# Compounds identified in culture extracts of about 100 Streptomyces strains grown on ISP-2 medium

About a hundred Streptomyces strains were each grown for 14 days on ISP-2, a yeast extract, malt extract and glucose medium widely used for actinomycete growth and natural-product production. Crude culture extracts were analysed by reversed-phase liquid chromatography with tandem mass spectrometry in positive ion mode. Compounds were named by matching fragment spectra to public libraries, so the list covers only molecules with reference spectra and is pooled across all strains. The collection was assembled as a public reference resource for discovering microbial natural products.

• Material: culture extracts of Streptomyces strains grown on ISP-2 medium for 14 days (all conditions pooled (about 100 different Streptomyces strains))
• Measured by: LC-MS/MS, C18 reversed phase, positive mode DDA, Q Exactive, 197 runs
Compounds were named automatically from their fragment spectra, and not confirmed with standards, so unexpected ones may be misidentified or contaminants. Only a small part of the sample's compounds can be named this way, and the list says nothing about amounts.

{"Name": "Cyclo(Trp-Pro)", "Runs seen in": "87/197"}
{"Name": "Deferrioxamine E", "Runs seen in": "36/197"}
{"Name": "N6-Threonylcarbamoyladenosine", "Runs seen in": "34/197"}
{"Name": "Dehydroxynocardamine", "Runs seen in": "32/197"}
{"Name": "2-(3-Carboxypropanoylamino)-3-indol-3-ylpropanoic acid", "Runs seen in": "22/197"}
{"Name": "Bisucaberin", "Runs seen in": "15/197"}

Three of the compounds, desferrioxamine E, dehydroxynocardamine and bisucaberin, are cyclic hydroxamate siderophores, iron-scavenging molecules that Streptomyces commonly secrete. Cyclo(Trp-Pro), a tryptophan-containing diketopiperazine, was identified in the most runs.